Title: CG13096 (Ribosomal L1 domain-containing protein CG13096), Drosophila melanogaster [Q9VLK2]

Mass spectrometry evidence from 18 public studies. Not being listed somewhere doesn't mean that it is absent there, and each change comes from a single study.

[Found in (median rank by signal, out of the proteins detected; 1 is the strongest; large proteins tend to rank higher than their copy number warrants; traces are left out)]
- prepupa  rank 720 of 6900 (1 study)
- larva  rank 1200 of 5100 (2 studies, 750 to 1600)
- testis  rank 1500 of 5700 (1 study)
- S2R+ cells  rank 1400 of 4200 (1 study)
- S2 cells  rank 790 of 1400 (1 study)
- whole body  rank 2400 of 4900 (2 studies, 1700 to 3200)
- head  rank 3500 of 5300 (3 studies, 640 to 3600)

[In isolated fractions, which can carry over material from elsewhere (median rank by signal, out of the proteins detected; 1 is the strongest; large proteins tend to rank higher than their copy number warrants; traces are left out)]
- Kc167 cells, nucleus  rank 100 of 3600 (1 study)
- ovarian somatic cells, chromatin  rank 68 of 690 (1 study)
- L2-4 cells, final pellet  rank 170 of 3300 (1 study)
- embryo, nucleus  rank 250 of 3600 (1 study)
- L2-4 cells, chromatin  rank 540 of 3400 (1 study)
- embryo, nuclear matrix  rank 340 of 1300 (1 study)
- L2-4 cells, membranes  rank 750 of 3900 (1 study)
- L2-4 cells, cytoplasm  rank 790 of 3300 (1 study)
- L2-4 cells, soluble nuclear extract  rank 870 of 3800 (1 study)
- S2 cells, lipid droplets  rank 910 of 4100 (1 study)

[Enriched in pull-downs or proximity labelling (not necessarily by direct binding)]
- cytosolic V5-TurboID vs lacZ without TurboID, in NeutrAvidin pull-downs of biotinylated proteins from fat body of Drosophila melanogaster larvae 0 h after wing imaginal disc ablation: 80x (n=3)
- UV crosslinked vs non-crosslinked, in oligo-dT polyA+ RNA pull-downs from Drosophila S2 cells: 5.7x (n=3)
- formaldehyde crosslinked vs non-crosslinked, in oligo-dT polyA+ RNA pull-downs from Drosophila S2 cells: 4.7x (n=3)
- SmD3::HA pull-down vs no-tag control, in anti-HA pull-downs from wing imaginal discs of third-instar Drosophila melanogaster larvae: 4.4x (n=4)